# CG32194 (Uncharacterized protein), Drosophila melanogaster

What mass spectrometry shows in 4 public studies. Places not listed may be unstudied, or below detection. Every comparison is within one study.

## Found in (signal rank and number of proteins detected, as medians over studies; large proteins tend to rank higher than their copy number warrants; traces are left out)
prepupa [rank 3000 of 6900 (1 study)]
head [rank 2600 of 3800 (1 study)]
testis [rank 3500 of 5700 (1 study)]

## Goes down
dissected guts of adult male Drosophila melanogaster | P. entomophila infection (6 h) vs uninfected | 2.4× (n=5)
dissected guts of adult male Drosophila melanogaster | P. entomophila infection (16 h) vs uninfected | 2.1× (n=5)